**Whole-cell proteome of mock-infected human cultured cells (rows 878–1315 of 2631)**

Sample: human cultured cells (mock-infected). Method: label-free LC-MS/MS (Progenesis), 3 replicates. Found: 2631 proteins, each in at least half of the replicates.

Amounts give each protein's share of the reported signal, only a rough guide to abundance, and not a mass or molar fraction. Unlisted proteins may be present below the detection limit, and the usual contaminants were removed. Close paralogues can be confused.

878. Serine/arginine repetitive matrix protein 1 (SRRM1)  130 ppm
879. EH domain-containing protein 2 (EHD2)  130 ppm
880. Peptidyl-prolyl cis-trans isomerase FKBP10 (FKBP10)  130 ppm
881. Dolichyl-diphosphooligosaccharide--protein glycosyltransferase subunit DAD1 (DAD1)  130 ppm
882. Ras-related protein Rab-18 (RAB18)  130 ppm
883. Transportin-1 (TNPO1)  130 ppm
884. Ras-related protein Rab-1B (RAB1B/RAB15/RAB33B)  130 ppm
885. Purine nucleoside phosphorylase (PNP)  130 ppm
886. PDZ and LIM domain protein 1 (PDLIM1)  130 ppm
887. Ran-specific GTPase-activating protein (RANBP1)  130 ppm
888. Cleavage stimulation factor subunit 3 (CSTF3)  130 ppm
889. PAT complex subunit CCDC47 (CCDC47)  130 ppm
890. Desmoglein-2 (DSG2)  130 ppm
891. Inactive C-alpha-formylglycine-generating enzyme 2 (SUMF2)  130 ppm
892. Eukaryotic translation initiation factor 3 subunit H (EIF3H)  130 ppm
893. Proteasome subunit beta type-2 (PSMB2)  130 ppm
894. Eukaryotic translation initiation factor 4H (EIF4H)  130 ppm
895. Splicing factor 3B subunit 5 (SF3B5)  130 ppm
896. HIG1 domain family member 2A, mitochondrial (HIGD2A)  130 ppm
897. Transmembrane 9 superfamily member 2 (TM9SF2)  130 ppm
898. Transmembrane protein 43 (TMEM43)  130 ppm
899. Zinc finger CCCH domain-containing protein 4 (ZC3H4)  130 ppm
900. Splicing factor 3A subunit 2 (SF3A2)  130 ppm
901. Zinc finger CCCH-type antiviral protein 1 (ZC3HAV1)  130 ppm
902. Cation-dependent mannose-6-phosphate receptor (M6PR)  130 ppm
903. ATP synthase F(0) complex subunit g, mitochondrial (ATP5MG)  130 ppm
904. Cytochrome c oxidase assembly factor 6 homolog (COA6)  130 ppm
905. Pescadillo homolog (PES1)  130 ppm
906. Putative RNA-binding protein Luc7-like 2 (LUC7L2)  130 ppm
907. Vigilin (HDLBP)  130 ppm
908. YLP motif-containing protein 1 (YLPM1)  130 ppm
909. Syntenin-1 (SDCBP)  130 ppm
910. Ankyrin repeat and LEM domain-containing protein 2 (ANKLE2)  130 ppm
911. Nucleobindin-1 (NUCB1)  130 ppm
912. Spliceosome associated factor 3, U4/U6 recycling protein (SART3)  120 ppm
913. H/ACA ribonucleoprotein complex subunit DKC1 (DKC1)  120 ppm
914. Zinc finger CCCH domain-containing protein 14 (ZC3H14)  120 ppm
915. F-actin-capping protein subunit alpha-2 (CAPZA2)  120 ppm
916. Eukaryotic translation initiation factor 3 subunit E (EIF3E)  120 ppm
917. Ubiquitin-conjugating enzyme E2 N (UBE2N)  120 ppm
918. Integrin alpha-2 (ITGA2)  120 ppm
919. OCIA domain-containing protein 1 (OCIAD1)  120 ppm
920. Acyl-CoA-binding protein (DBI)  120 ppm
921. Eukaryotic translation initiation factor 2 subunit 2 (EIF2S2)  120 ppm
922. PRA1 family protein 3 (ARL6IP5)  120 ppm
923. Mannose-P-dolichol utilization defect 1 protein (MPDU1)  120 ppm
924. Alpha-internexin (INA)  120 ppm
925. ATP-dependent RNA helicase DDX18 (DDX18)  120 ppm
926. WD repeat-containing protein 18 (WDR18)  120 ppm
927. N-acetylneuraminate-9-phosphate synthase (NANS)  120 ppm
928. Receptor expression-enhancing protein 5 (REEP5)  120 ppm
929. Cytosol aminopeptidase (LAP3)  120 ppm
930. Importin subunit alpha-3 (KPNA4)  120 ppm
931. NADH dehydrogenase [ubiquinone] 1 alpha subcomplex subunit 9, mitochondrial (NDUFA9)  120 ppm
932. Elongin-C (ELOC)  120 ppm
933. Microtubule-associated protein 4 (MAP4)  120 ppm
934. Thioredoxin domain-containing protein 12 (TXNDC12)  120 ppm
935. Galectin-3 (LGALS3)  120 ppm
936. NADH dehydrogenase [ubiquinone] 1 alpha subcomplex subunit 10, mitochondrial (NDUFA10)  120 ppm
937. Large ribosomal subunit protein mL53 (MRPL53)  120 ppm
938. Heme oxygenase 2 (HMOX2)  120 ppm
939. NADH dehydrogenase [ubiquinone] 1 beta subcomplex subunit 10 (NDUFB10)  120 ppm
940. Torsin-1A-interacting protein 1 (TOR1AIP1)  120 ppm
941. RRP12-like protein (RRP12)  120 ppm
942. Palmitoyl-protein thioesterase ABHD10, mitochondrial (ABHD10)  120 ppm
943. RNA-binding protein with serine-rich domain 1 (RNPS1)  120 ppm
944. Protein SON (SON)  120 ppm
945. Calcium load-activated calcium channel (TMCO1)  120 ppm
946. Signal recognition particle receptor subunit beta (SRPRB)  120 ppm
947. 2',3'-cyclic-nucleotide 3'-phosphodiesterase (CNP)  120 ppm
948. Dipeptidyl peptidase 3 (DPP3)  110 ppm
949. Transcription elongation regulator 1 (TCERG1)  110 ppm
950. Transmembrane protein 33 (TMEM33)  110 ppm
951. Nuclear pore glycoprotein p62 (NUP62)  110 ppm
952. NADH dehydrogenase [ubiquinone] iron-sulfur protein 2, mitochondrial (NDUFS2)  110 ppm
953. 26S proteasome non-ATPase regulatory subunit 14 (PSMD14)  110 ppm
954. Proton-coupled zinc antiporter SLC30A1 (SLC30A1)  110 ppm
955. Histone acetyltransferase type B catalytic subunit (HAT1)  110 ppm
956. Alanine--tRNA ligase, cytoplasmic (AARS1)  110 ppm
957. Transducin beta-like protein 2 (TBL2)  110 ppm
958. Chromodomain-helicase-DNA-binding protein 4 (CHD4)  110 ppm
959. Diablo IAP-binding mitochondrial protein (DIABLO)  110 ppm
960. Ubiquitin thioesterase OTUB1 (OTUB1)  110 ppm
961. Sorting and assembly machinery component 50 homolog (SAMM50)  110 ppm
962. Chromobox protein homolog 1 (CBX1)  110 ppm
963. Platelet-activating factor acetylhydrolase IB subunit beta (PAFAH1B1)  110 ppm
964. Sepiapterin reductase (SPR)  110 ppm
965. Small ribosomal subunit protein uS12 (RPS23)  110 ppm
966. Threonine--tRNA ligase 1, cytoplasmic (TARS1)  110 ppm
967. Ubiquitin-like FUBI-ribosomal protein eS30 fusion protein (FAU)  110 ppm
968. Ras GTPase-activating protein-binding protein 2 (G3BP2)  110 ppm
969. Putative glutamine amidotransferase-like class 1 domain-containing protein 3B, mitochondrial (GATD3B)  110 ppm
970. NADH dehydrogenase [ubiquinone] 1 alpha subcomplex subunit 11 (NDUFA11)  110 ppm
971. Ribonuclease P protein subunit p30 (RPP30)  110 ppm
972. Small ribosomal subunit protein uS17m (MRPS17)  110 ppm
973. Beta-hexosaminidase subunit alpha (HEXA)  110 ppm
974. Oxaloacetate tautomerase FAHD1, mitochondrial (FAHD1)  110 ppm
975. Myotrophin (MTPN)  110 ppm
976. Polypyrimidine tract-binding protein 3 (PTBP3)  110 ppm
977. Guanine nucleotide-binding protein subunit alpha-13 (GNA13)  110 ppm
978. Ceramide synthase 2 (CERS2)  110 ppm
979. Transmembrane emp24 domain-containing protein 2 (TMED2)  110 ppm
980. Mitochondrial import inner membrane translocase subunit Tim23 (TIMM23)  110 ppm
981. Ras-related protein Rab-6A (RAB6A)  110 ppm
982. Heat shock-related 70 kDa protein 2 (HSPA2)  110 ppm
983. Elongation factor G, mitochondrial (GFM1)  110 ppm
984. Small ribosomal subunit protein mS27 (MRPS27)  110 ppm
985. U2 snRNP-associated SURP motif-containing protein (U2SURP)  110 ppm
986. Eukaryotic translation initiation factor 3 subunit M (EIF3M)  110 ppm
987. Small ribosomal subunit protein eS21 (RPS21)  110 ppm
988. Disintegrin and metalloproteinase domain-containing protein 10 (ADAM10)  110 ppm
989. Interferon regulatory factor 2-binding protein 1 (IRF2BP1)  110 ppm
990. Synapse-associated protein 1 (SYAP1)  110 ppm
991. AP-2 complex subunit mu (AP2M1)  110 ppm
992. Histone H1.3 (H1-3)  110 ppm
993. Transducin beta-like protein 3 (TBL3)  110 ppm
994. Cell division cycle and apoptosis regulator protein 1 (CCAR1)  110 ppm
995. Small ribosomal subunit protein mS29 (DAP3)  110 ppm
996. Large ribosomal subunit protein eL14 (RPL14)  110 ppm
997. DBIRD complex subunit ZNF326 (ZNF326)  110 ppm
998. Eukaryotic peptide chain release factor GTP-binding subunit ERF3A (GSPT1)  100 ppm
999. Ubiquitin-conjugating enzyme E2 L3 (UBE2L3)  100 ppm
1000. Small ubiquitin-related modifier 1 (SUMO1)  100 ppm
1001. Guanine nucleotide-binding protein G(s) subunit alpha isoforms XLas (GNAS)  100 ppm
1002. Lysosome membrane protein 2 (SCARB2)  100 ppm
1003. ADP-ribosylation factor-like protein 1 (ARL1)  100 ppm
1004. Guanine nucleotide-binding protein G(i) subunit alpha-3 (GNAI3)  100 ppm
1005. Cytochrome c oxidase copper chaperone (COX17)  100 ppm
1006. Tubulin beta-4B chain (TUBB4B/TUBB8)  100 ppm
1007. Neudesin (NENF)  100 ppm
1008. Multiple coagulation factor deficiency protein 2 (MCFD2)  100 ppm
1009. Enoyl-CoA delta isomerase 1, mitochondrial (ECI1)  100 ppm
1010. Laminin subunit beta-1 (LAMB1)  100 ppm
1011. DNA topoisomerase 1 (TOP1)  100 ppm
1012. 14-3-3 protein eta (YWHAH)  100 ppm
1013. 26S proteasome non-ATPase regulatory subunit 5 (PSMD5)  100 ppm
1014. Serine beta-lactamase-like protein LACTB, mitochondrial (LACTB)  100 ppm
1015. Nuclear ubiquitous casein and cyclin-dependent kinase substrate 1 (NUCKS1)  100 ppm
1016. Hippocalcin-like protein 1 (HPCAL1)  100 ppm
1017. ATP synthase F(0) complex subunit k, mitochondrial (ATP5MK)  100 ppm
1018. ATP-binding cassette sub-family D member 3 (ABCD3)  100 ppm
1019. GDP-fucose protein O-fucosyltransferase 1 (POFUT1)  100 ppm
1020. Protein Niban 2 (NIBAN2)  100 ppm
1021. Ras-related protein Rab-1A (RAB1A)  100 ppm
1022. Protein CutA (CUTA)  100 ppm
1023. Small ribosomal subunit protein uS4 (RPS9)  100 ppm
1024. Nucleolar transcription factor 1 (UBTF)  100 ppm
1025. 17S U2 SnRNP complex component HTATSF1 (HTATSF1)  100 ppm
1026. Early endosome antigen 1 (EEA1)  100 ppm
1027. ADP-dependent glucokinase (ADPGK)  100 ppm
1028. PC4 and SFRS1-interacting protein (PSIP1)  100 ppm
1029. Nuclear pore complex protein Nup107 (NUP107)  100 ppm
1030. Ras-related protein Rab-35 (RAB35)  100 ppm
1031. Nuclear pore complex protein Nup98-Nup96 (NUP98)  100 ppm
1032. Trifunctional purine biosynthetic protein adenosine-3 (GART)  100 ppm
1033. Regulator of nonsense transcripts 1 (UPF1)  99 ppm
1034. DnaJ homolog subfamily C member 3 (DNAJC3)  99 ppm
1035. Farnesyl pyrophosphate synthase (FDPS)  99 ppm
1036. Eukaryotic translation elongation factor 1 epsilon-1 (EEF1E1)  99 ppm
1037. Dolichyl-diphosphooligosaccharide--protein glycosyltransferase subunit STT3B (STT3B)  99 ppm
1038. NEDD8-conjugating enzyme Ubc12 (UBE2M)  99 ppm
1039. Pre-mRNA-processing factor 40 homolog A (PRPF40A)  98 ppm
1040. Laminin subunit gamma-1 (LAMC1)  98 ppm
1041. NADH dehydrogenase [ubiquinone] iron-sulfur protein 8, mitochondrial (NDUFS8)  98 ppm
1042. Metaxin-2 (MTX2)  98 ppm
1043. Transcription factor BTF3 (BTF3)  98 ppm
1044. Ran-binding protein 3 (RANBP3)  97 ppm
1045. CDGSH iron-sulfur domain-containing protein 2 (CISD2)  97 ppm
1046. Histone H1.5 (H1-5)  97 ppm
1047. Transcription elongation factor SPT5 (SUPT5H)  97 ppm
1048. Mitochondrial import receptor subunit TOM6 homolog (TOMM6)  97 ppm
1049. Hydroxyacyl-coenzyme A dehydrogenase, mitochondrial (HADH)  97 ppm
1050. Glutamate-rich WD repeat-containing protein 1 (GRWD1)  97 ppm
1051. Torsin-1A-interacting protein 2 (TOR1AIP2)  96 ppm
1052. Signal recognition particle subunit SRP68 (SRP68)  96 ppm
1053. BRCA2 and CDKN1A-interacting protein (BCCIP)  96 ppm
1054. High mobility group protein B2 (HMGB2)  95 ppm
1055. RNA-binding protein 12 (RBM12)  95 ppm
1056. Methionine adenosyltransferase 2 subunit beta (MAT2B)  95 ppm
1057. Coatomer subunit delta (ARCN1)  95 ppm
1058. Interferon regulatory factor 2-binding protein 2 (IRF2BP2)  95 ppm
1059. Monofunctional C1-tetrahydrofolate synthase, mitochondrial (MTHFD1L)  95 ppm
1060. Isocitrate dehydrogenase [NADP], mitochondrial (IDH2)  95 ppm
1061. Endoplasmic reticulum-Golgi intermediate compartment protein 1 (ERGIC1)  94 ppm
1062. Succinate--CoA ligase [ADP-forming] subunit beta, mitochondrial (SUCLA2)  94 ppm
1063. V-type proton ATPase subunit B, brain isoform (ATP6V1B2)  94 ppm
1064. Signal recognition particle subunit SRP72 (SRP72)  94 ppm
1065. 26S proteasome non-ATPase regulatory subunit 8 (PSMD8)  94 ppm
1066. CUGBP Elav-like family member 1 (CELF1)  94 ppm
1067. Tropomodulin-3 (TMOD3)  93 ppm
1068. Signal peptidase complex subunit 2 (SPCS2)  93 ppm
1069. Myosin phosphatase Rho-interacting protein (MPRIP)  93 ppm
1070. Eukaryotic translation initiation factor 3 subunit K (EIF3K)  93 ppm
1071. SAFB-like transcription modulator (SLTM)  93 ppm
1072. Methionine aminopeptidase 2 (METAP2)  92 ppm
1073. Phosphatidylinositol-binding clathrin assembly protein (PICALM)  91 ppm
1074. Mitochondrial intermembrane space import and assembly protein 40 (CHCHD4)  91 ppm
1075. Peptidyl-prolyl cis-trans isomerase FKBP1A (FKBP1A)  91 ppm
1076. H/ACA ribonucleoprotein complex subunit 1 (GAR1)  90 ppm
1077. Signal peptidase complex subunit 3 (SPCS3)  90 ppm
1078. NAD(P)H-hydrate epimerase (NAXE)  90 ppm
1079. Serine/threonine-protein phosphatase PGAM5, mitochondrial (PGAM5)  90 ppm
1080. ATP-dependent clpX-like chaperone, mitochondrial (CLPX)  90 ppm
1081. Guanine nucleotide-binding protein G(i) subunit alpha-1 (GNAI1)  90 ppm
1082. Eukaryotic peptide chain release factor subunit 1 (ETF1)  89 ppm
1083. Tumor protein D52 (TPD52)  89 ppm
1084. 3-ketoacyl-CoA thiolase, peroxisomal (ACAA1)  89 ppm
1085. DnaJ homolog subfamily C member 9 (DNAJC9)  89 ppm
1086. Double-stranded RNA-binding protein Staufen homolog 1 (STAU1)  89 ppm
1087. WD40 repeat-containing protein SMU1 (SMU1)  89 ppm
1088. Superkiller complex protein 8 (SKIC8)  88 ppm
1089. Calpain small subunit 1 (CAPNS1)  88 ppm
1090. THUMP domain-containing protein 1 (THUMPD1)  88 ppm
1091. RNA-binding protein FXR2 (FXR2)  88 ppm
1092. NPC intracellular cholesterol transporter 1 (NPC1)  88 ppm
1093. Putative heat shock protein HSP 90-beta 4 (HSP90AB4P)  88 ppm
1094. DNA repair protein RAD50 (RAD50)  88 ppm
1095. 26S proteasome non-ATPase regulatory subunit 4 (PSMD4)  88 ppm
1096. Replication protein A 32 kDa subunit (RPA2)  87 ppm
1097. Vesicle-fusing ATPase (NSF)  87 ppm
1098. Flotillin-1 (FLOT1)  87 ppm
1099. U6 snRNA-associated Sm-like protein LSm2 (LSM2)  87 ppm
1100. High mobility group protein HMGI-C (HMGA2)  87 ppm
1101. Derlin-1 (DERL1)  87 ppm
1102. Transforming protein RhoA (RHOA)  86 ppm
1103. Tricarboxylate transport protein, mitochondrial (SLC25A1)  86 ppm
1104. Acid ceramidase (ASAH1)  86 ppm
1105. Emerin (EMD)  85 ppm
1106. Splicing factor 3B subunit 6 (SF3B6)  85 ppm
1107. Actin-related protein 2/3 complex subunit 2 (ARPC2)  84 ppm
1108. Obg-like ATPase 1 (OLA1)  84 ppm
1109. Small acidic protein (SMAP)  84 ppm
1110. Mannosyl-oligosaccharide glucosidase (MOGS)  84 ppm
1111. Probable rRNA-processing protein EBP2 (EBNA1BP2)  84 ppm
1112. Translocon-associated protein subunit alpha (SSR1)  84 ppm
1113. 26S proteasome non-ATPase regulatory subunit 6 (PSMD6)  84 ppm
1114. Inosine-5'-monophosphate dehydrogenase 2 (IMPDH2)  84 ppm
1115. Neuroplastin (NPTN)  84 ppm
1116. RNA-binding protein 15 (RBM15)  84 ppm
1117. DNA mismatch repair protein Msh2 (MSH2)  83 ppm
1118. Protein virilizer homolog (VIRMA)  83 ppm
1119. Pre-mRNA-processing factor 6 (PRPF6)  83 ppm
1120. Stomatin (STOM)  83 ppm
1121. Thioredoxin-like protein 1 (TXNL1)  83 ppm
1122. 3-hydroxyisobutyrate dehydrogenase, mitochondrial (HIBADH)  83 ppm
1123. Glycerol-3-phosphate dehydrogenase, mitochondrial (GPD2)  83 ppm
1124. Vacuolar protein sorting-associated protein 29 (VPS29)  83 ppm
1125. NADH dehydrogenase [ubiquinone] 1 alpha subcomplex subunit 13 (NDUFA13)  83 ppm
1126. Casein kinase II subunit beta (CSNK2B)  83 ppm
1127. ATP synthase F(0) complex subunit e, mitochondrial (ATP5ME)  83 ppm
1128. Acyl-coenzyme A thioesterase 13 (ACOT13)  83 ppm
1129. Eukaryotic translation initiation factor 5 (EIF5)  82 ppm
1130. FMR1-interacting protein NUFIP2 (NUFIP2)  82 ppm
1131. RNA-binding protein FXR1 (FXR1)  82 ppm
1132. Retinoic acid-induced protein 3 (GPRC5A)  82 ppm
1133. Nucleoporin Nup37 (NUP37)  82 ppm
1134. HLA class I histocompatibility antigen, A alpha chain (HLA-A)  82 ppm
1135. Hsp90 co-chaperone Cdc37 (CDC37)  82 ppm
1136. Mitochondrial disaggregase (CLPB)  81 ppm
1137. Progranulin (GRN)  81 ppm
1138. Putative small nuclear ribonucleoprotein G-like protein 15 (SNRPGP15)  81 ppm
1139. Large ribosomal subunit protein mL37 (MRPL37)  81 ppm
1140. Erlin-2 (ERLIN2)  81 ppm
1141. Valine--tRNA ligase (VARS1)  81 ppm
1142. ADP-ribosylation factor 4 (ARF4)  81 ppm
1143. Secretory carrier-associated membrane protein 2 (SCAMP2)  80 ppm
1144. Nuclear transport factor 2 (NUTF2)  80 ppm
1145. Eukaryotic translation initiation factor 5B (EIF5B)  80 ppm
1146. Amyloid-beta precursor protein (APP)  80 ppm
1147. Ubiquitin carboxyl-terminal hydrolase 39 (USP39)  80 ppm
1148. Serine palmitoyltransferase 1 (SPTLC1)  79 ppm
1149. S-formylglutathione hydrolase (ESD)  79 ppm
1150. Alpha-ketoglutarate dehydrogenase component 4 (KGD4)  79 ppm
1151. Ubiquitin-conjugating enzyme E2 D3 (UBE2D3)  79 ppm
1152. DnaJ homolog subfamily A member 2 (DNAJA2)  79 ppm
1153. Isocitrate dehydrogenase [NAD] subunit gamma, mitochondrial (IDH3G)  79 ppm
1154. Serine--tRNA ligase, mitochondrial (SARS2)  79 ppm
1155. Gamma-glutamyl hydrolase (GGH)  79 ppm
1156. Mitochondrial adenyl nucleotide antiporter SLC25A24 (SLC25A24)  78 ppm
1157. 60S ribosome subunit biogenesis protein NIP7 homolog (NIP7)  78 ppm
1158. Fructose-bisphosphate aldolase C (ALDOC)  78 ppm
1159. U4/U6.U5 tri-snRNP-associated protein 1 (SART1)  78 ppm
1160. Holocytochrome c-type synthase (HCCS)  78 ppm
1161. mRNA turnover protein 4 homolog (MRTO4)  78 ppm
1162. DnaJ homolog subfamily C member 8 (DNAJC8)  78 ppm
1163. TP53-binding protein 1 (TP53BP1)  78 ppm
1164. Exosome complex component RRP46 (EXOSC5)  77 ppm
1165. Small ribosomal subunit protein mS22 (MRPS22)  77 ppm
1166. MICOS complex subunit MIC13 (MICOS13)  77 ppm
1167. Ubiquitin carboxyl-terminal hydrolase isozyme L5 (UCHL5)  77 ppm
1168. Xaa-Pro dipeptidase (PEPD)  77 ppm
1169. Mitotic interactor and substrate of PLK1 (MISP)  76 ppm
1170. N-acylneuraminate cytidylyltransferase (CMAS)  76 ppm
1171. Parafibromin (CDC73)  76 ppm
1172. Nuclear pore complex protein Nup133 (NUP133)  76 ppm
1173. Ubiquinone biosynthesis protein COQ9, mitochondrial (COQ9)  76 ppm
1174. RNA-binding protein 3 (RBM3)  76 ppm
1175. Anion exchange protein 2 (SLC4A2)  75 ppm
1176. Large ribosomal subunit protein mL49 (MRPL49)  75 ppm
1177. Zinc finger RNA-binding protein (ZFR)  75 ppm
1178. Large ribosomal subunit protein mL44 (MRPL44)  75 ppm
1179. Tubulin-specific chaperone A (TBCA)  75 ppm
1180. Inhibitor of nuclear factor kappa-B kinase-interacting protein (IKBIP)  75 ppm
1181. Sulfhydryl oxidase 2 (QSOX2)  75 ppm
1182. Aminoacyl tRNA synthase complex-interacting multifunctional protein 2 (AIMP2)  75 ppm
1183. Nuclear pore membrane glycoprotein 210 (NUP210)  75 ppm
1184. Inverted formin-2 (INF2)  75 ppm
1185. Eukaryotic translation initiation factor 3 subunit D (EIF3D)  75 ppm
1186. Extended synaptotagmin-2 (ESYT2)  74 ppm
1187. Isocitrate dehydrogenase [NADP] cytoplasmic (IDH1)  74 ppm
1188. Tyrosine--tRNA ligase, mitochondrial (YARS2)  74 ppm
1189. Nucleolar protein 56 (NOP56)  74 ppm
1190. Alcohol dehydrogenase class-3 (ADH5)  73 ppm
1191. Transcriptional repressor protein YY1 (YY1)  73 ppm
1192. Mitochondrial-processing peptidase subunit alpha (PMPCA)  73 ppm
1193. Protein TFG (TFG)  73 ppm
1194. THO complex subunit 2 (THOC2)  73 ppm
1195. Nuclear pore complex protein Nup160 (NUP160)  72 ppm
1196. Outer mitochondrial transmembrane helix translocase (ATAD1)  72 ppm
1197. Cleavage stimulation factor subunit 2 (CSTF2)  72 ppm
1198. Lysosome-associated membrane glycoprotein 2 (LAMP2)  72 ppm
1199. Exosome complex component RRP42 (EXOSC7)  72 ppm
1200. Tyrosine-protein phosphatase non-receptor type 1 (PTPN1)  72 ppm
1201. COP9 signalosome complex subunit 3 (COPS3)  71 ppm
1202. Small ribosomal subunit protein uS12m (MRPS12)  71 ppm
1203. Inositol 1,4,5-trisphosphate-gated calcium channel ITPR3 (ITPR3)  71 ppm
1204. ER lumen protein-retaining receptor 1 (KDELR1)  71 ppm
1205. NADH dehydrogenase [ubiquinone] 1 beta subcomplex subunit 9 (NDUFB9)  71 ppm
1206. Lysine-specific histone demethylase 1A (KDM1A)  71 ppm
1207. Phosphatidate cytidylyltransferase 2 (CDS2)  71 ppm
1208. Flotillin-2 (FLOT2)  71 ppm
1209. ATPase GET3 (GET3)  71 ppm
1210. Exosome complex exonuclease RRP44 (DIS3)  71 ppm
1211. Selenide, water dikinase 1 (SEPHS1)  70 ppm
1212. Retinol dehydrogenase 11 (RDH11)  70 ppm
1213. WD repeat-containing protein 5 (WDR5)  70 ppm
1214. Erlin-1 (ERLIN1)  70 ppm
1215. U3 small nucleolar ribonucleoprotein protein MPP10 (MPHOSPH10)  70 ppm
1216. Jupiter microtubule associated homolog 1 (JPT1)  70 ppm
1217. Golgi SNAP receptor complex member 1 (GOSR1)  70 ppm
1218. Vesicle-trafficking protein SEC22b (SEC22B)  70 ppm
1219. Ubiquitin recognition factor in ER-associated degradation protein 1 (UFD1)  70 ppm
1220. La-related protein 4 (LARP4)  70 ppm
1221. Tyrosine--tRNA ligase, cytoplasmic (YARS1)  69 ppm
1222. CD99 antigen-like protein 2 (CD99L2)  69 ppm
1223. U3 small nucleolar RNA-associated protein 15 homolog (UTP15)  69 ppm
1224. Signal transducer and activator of transcription 1-alpha/beta (STAT1)  69 ppm
1225. Cofilin-2 (CFL2)  69 ppm
1226. Large ribosomal subunit protein uL4m (MRPL4)  69 ppm
1227. Zinc phosphodiesterase ELAC protein 2 (ELAC2)  68 ppm
1228. Stalled ribosome sensor GCN1 (GCN1)  68 ppm
1229. Exosome complex component RRP41 (EXOSC4)  68 ppm
1230. NADH dehydrogenase [ubiquinone] flavoprotein 2, mitochondrial (NDUFV2)  68 ppm
1231. Transmembrane protein 11, mitochondrial (TMEM11)  68 ppm
1232. Vacuole membrane protein 1 (VMP1)  68 ppm
1233. Phenylalanine--tRNA ligase beta subunit (FARSB)  68 ppm
1234. DNA mismatch repair protein Msh6 (MSH6)  68 ppm
1235. Actin-related protein 2/3 complex subunit 4 (ARPC4)  68 ppm
1236. BOS complex subunit NCLN (NCLN)  67 ppm
1237. Caldesmon (CALD1)  67 ppm
1238. Small ribosomal subunit protein bS1m (MRPS28)  67 ppm
1239. Exosome complex component RRP4 (EXOSC2)  67 ppm
1240. Cleavage and polyadenylation specificity factor subunit 7 (CPSF7)  67 ppm
1241. Ras-related protein Rab-27B (RAB27B)  66 ppm
1242. COP9 signalosome complex subunit 4 (COPS4)  66 ppm
1243. Stromal interaction molecule 1 (STIM1)  66 ppm
1244. DDRGK domain-containing protein 1 (DDRGK1)  66 ppm
1245. Tubulin-folding cofactor B (TBCB)  66 ppm
1246. WW domain-binding protein 11 (WBP11)  66 ppm
1247. Interferon-induced, double-stranded RNA-activated protein kinase (EIF2AK2)  66 ppm
1248. ER membrane protein complex subunit 2 (EMC2)  66 ppm
1249. CD276 antigen (CD276)  65 ppm
1250. SWI/SNF complex subunit SMARCC2 (SMARCC2)  65 ppm
1251. Lipid droplet-regulating VLDL assembly factor AUP1 (AUP1)  65 ppm
1252. E3 UFM1-protein ligase 1 (UFL1)  65 ppm
1253. Dynamin-1-like protein (DNM1L)  65 ppm
1254. Double-strand break repair protein MRE11 (MRE11)  65 ppm
1255. ATP-dependent RNA helicase DHX30 (DHX30)  65 ppm
1256. Ataxin-2-like protein (ATXN2L)  65 ppm
1257. Large ribosomal subunit protein eL43 (RPL37A)  65 ppm
1258. Protein FAM98B (FAM98B)  64 ppm
1259. Immortalization up-regulated protein (IMUP)  64 ppm
1260. CCAAT/enhancer-binding protein zeta (CEBPZ)  64 ppm
1261. Copine-3 (CPNE3)  64 ppm
1262. Fascin (FSCN1)  63 ppm
1263. Hepatoma-derived growth factor-related protein 2 (HDGFL2)  63 ppm
1264. 182 kDa tankyrase-1-binding protein (TNKS1BP1)  63 ppm
1265. 5'-nucleotidase domain-containing protein 1 (NT5DC1)  63 ppm
1266. Protein CDV3 homolog (CDV3)  63 ppm
1267. Dynamin-like GTPase OPA1, mitochondrial (OPA1)  63 ppm
1268. Mitochondrial fission 1 protein (FIS1)  63 ppm
1269. Decreased expression in renal and prostate cancer protein (DERPC)  63 ppm
1270. Annexin A11 (ANXA11)  63 ppm
1271. Pyrroline-5-carboxylate reductase 1, mitochondrial (PYCR1)  63 ppm
1272. Band 4.1-like protein 2 (EPB41L2)  62 ppm
1273. dCTP pyrophosphatase 1 (DCTPP1)  62 ppm
1274. Serine/threonine-protein phosphatase PP1-gamma catalytic subunit (PPP1CC)  62 ppm
1275. U3 small nucleolar RNA-associated protein 4 homolog (UTP4)  61 ppm
1276. Exosome complex component RRP45 (EXOSC9)  61 ppm
1277. Large ribosomal subunit protein eL24 (RPL24)  61 ppm
1278. Drebrin (DBN1)  61 ppm
1279. Regulation of nuclear pre-mRNA domain-containing protein 1B (RPRD1B)  61 ppm
1280. Programmed cell death protein 6 (PDCD6)  61 ppm
1281. Stromal cell-derived factor 2-like protein 1 (SDF2L1)  61 ppm
1282. Small ribosomal subunit protein mS40 (MRPS18B)  61 ppm
1283. Ubiquitin carboxyl-terminal hydrolase 14 (USP14)  61 ppm
1284. Myeloid-associated differentiation marker (MYADM)  60 ppm
1285. Endothelial differentiation-related factor 1 (EDF1)  60 ppm
1286. Long-chain-fatty-acid--CoA ligase 1 (ACSL1)  60 ppm
1287. U5 small nuclear ribonucleoprotein 40 kDa protein (SNRNP40)  60 ppm
1288. Periodic tryptophan protein 1 homolog (PWP1)  60 ppm
1289. Protein LSM14 homolog A (LSM14A)  60 ppm
1290. Hsp70-binding protein 1 (HSPBP1)  60 ppm
1291. Eukaryotic translation initiation factor 4E (EIF4E)  60 ppm
1292. Large ribosomal subunit protein uL1m (MRPL1)  60 ppm
1293. Golgi-resident adenosine 3',5'-bisphosphate 3'-phosphatase (BPNT2)  59 ppm
1294. Enoyl-CoA delta isomerase 2 (ECI2)  59 ppm
1295. Catalase (CAT)  59 ppm
1296. General vesicular transport factor p115 (USO1)  59 ppm
1297. D-dopachrome decarboxylase (DDT)  59 ppm
1298. Ribonucleoprotein PTB-binding 1 (RAVER1)  59 ppm
1299. Cytochrome b-c1 complex subunit 9 (UQCR10)  59 ppm
1300. WD repeat-containing protein 3 (WDR3)  59 ppm
1301. RNA cytidine acetyltransferase (NAT10)  59 ppm
1302. Heme-binding protein 1 (HEBP1)  59 ppm
1303. Actin-like protein 6A (ACTL6A)  59 ppm
1304. Transcription elongation factor SPT6 (SUPT6H)  58 ppm
1305. Signal peptidase complex catalytic subunit SEC11A (SEC11A)  58 ppm
1306. Tubulin alpha-4A chain (TUBA4A)  58 ppm
1307. 7-dehydrocholesterol reductase (DHCR7)  58 ppm
1308. Protein NipSnap homolog 2 (NIPSNAP2)  57 ppm
1309. Cytochrome c oxidase assembly factor 3 homolog, mitochondrial (COA3)  57 ppm
1310. Nucleolar complex protein 2 homolog (NOC2L)  57 ppm
1311. Cold shock domain-containing protein E1 (CSDE1)  57 ppm
1312. Protein SGT1 homolog (SUGT1)  57 ppm
1313. Twinfilin-1 (TWF1)  56 ppm
1314. Calcium uniporter protein, mitochondrial (MCU)  56 ppm
1315. Thymidylate kinase (DTYMK)  56 ppm